## Rpl21l2 – 60S ribosomal protein L21 in Rattus norvegicus

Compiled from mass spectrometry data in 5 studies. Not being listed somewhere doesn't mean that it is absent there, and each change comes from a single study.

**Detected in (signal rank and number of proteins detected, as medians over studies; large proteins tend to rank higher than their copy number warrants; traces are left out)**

INS-1E cells [#620 of 2500 (1 study)]
cardiomyocyte-neuron co-culture [#1200 of 2500 (1 study)]
biotube graft [#960 of 1600 (1 study)]
liver [#2200 of 3500 (1 study)]

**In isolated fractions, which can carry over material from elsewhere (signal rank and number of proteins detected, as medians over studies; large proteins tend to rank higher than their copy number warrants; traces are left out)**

liver, microsomes [#34 of 5400 (1 study)]